Streptolysin O versus GFP pull-down from undiluted human plasma (DDA)

Tagged streptolysin O, the pore-forming toxin of group A Streptococcus, was immobilised on Strep-Tactin resin and incubated with undiluted pooled human plasma, with tagged GFP as a nonspecific control bait. After biotin elution, bound proteins were quantified by label-free data-dependent mass spectrometry. Healthy adults commonly carry antibodies against this toxin from past streptococcal exposure.

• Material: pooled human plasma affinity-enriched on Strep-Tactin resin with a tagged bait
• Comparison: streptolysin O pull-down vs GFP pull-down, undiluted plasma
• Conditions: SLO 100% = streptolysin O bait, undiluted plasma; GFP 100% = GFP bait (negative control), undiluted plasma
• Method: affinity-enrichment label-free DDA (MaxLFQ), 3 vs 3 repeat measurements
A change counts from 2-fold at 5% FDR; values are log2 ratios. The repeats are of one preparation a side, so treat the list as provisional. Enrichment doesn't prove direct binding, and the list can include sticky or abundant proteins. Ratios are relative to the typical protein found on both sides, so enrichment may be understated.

Of 63 proteins compared, 30 were enriched.

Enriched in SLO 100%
• IGHG4 – Immunoglobulin heavy constant gamma 4: +5.1, 3/3 agree
• C4BPA – C4b-binding protein alpha chain: +5.1, 3/3 agree
• IGHG1 – Immunoglobulin heavy constant gamma 1: +4.7, 3/3 agree
• IGLC3/IGLC2 – Immunoglobulin lambda constant 3: +4.2, 3/3 agree
• C4B – Complement C4-B: +3.9, 3/3 agree
• IGKC – Immunoglobulin kappa constant: +3.5, 3/3 agree
• C3 – Complement C3: +3.3, 3/3 agree
• IGHA1 – Immunoglobulin heavy constant alpha 1: +3.0, 3/3 agree
• IGHG3 – Immunoglobulin heavy constant gamma 3: +2.4, 3/3 agree
• IGHV3-7/IGHV3-21/IGHV3-48/… – Immunoglobulin heavy variable 3-7: +2.2, 3/3 agree
• APOE – Apolipoprotein E: +2.0, 3/3 agree
• IGHG2 – Immunoglobulin heavy constant gamma 2: +1.7, 3/3 agree
• IGKV4-1 – Immunoglobulin kappa variable 4-1: +1.6, 3/3 agree

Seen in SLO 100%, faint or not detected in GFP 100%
• C4A – Complement C4-A: 3/3 replicates
• IGLL5/IGLC1 – Immunoglobulin lambda-like polypeptide 5: 3/3 replicates
• IGLV3-27 – Immunoglobulin lambda variable 3-27: 3/3 replicates
• IGKV3-15/IGKV3-7/IGKV3D-7 – Immunoglobulin kappa variable 3-15: 3/3 replicates
• C1QB – Complement C1q subcomponent subunit B: 3/3 replicates
• C1QC – Complement C1q subcomponent subunit C: 3/3 replicates
• IGLV3-21 – Immunoglobulin lambda variable 3-21: 3/3 replicates
• IGHV4-38-2/IGHV4-30-4/IGHV4-61/… – Immunoglobulin heavy variable 4-38-2: 3/3 replicates
• C1QA – Complement C1q subcomponent subunit A: 3/3 replicates
• A0A0G2JRQ6 – Ig-like domain-containing protein: 3/3 replicates
• C1S – Complement C1s subcomponent: 3/3 replicates
• IGKV3D-11/IGKV3-11 – Immunoglobulin kappa variable 3D-11: 3/3 replicates
• IGHV1-3/IGHV1-46/IGHV1-8/… – Immunoglobulin heavy variable 1-3: 3/3 replicates
• C9 – Complement component C9: 3/3 replicates
• C1R – Complement C1r subcomponent: 3/3 replicates
• IGKV1-5 – Immunoglobulin kappa variable 1-5: 3/3 replicates
• IGLV1-51 – Immunoglobulin lambda variable 1-51: 3/3 replicates

IgG4 and IgG1 heavy chains, the lambda light-chain constant region and C4b-binding protein are each enriched more than 18-fold. All three C1q subunits and C1s were detected only with the toxin bait, in keeping with antibody-triggered assembly of the classical complement C1 complex. Much of this antibody and complement capture is shared with another streptococcal bait, C5a peptidase. Replicates are repeated pull-downs from the same pooled plasma, so they do not capture variation between donors.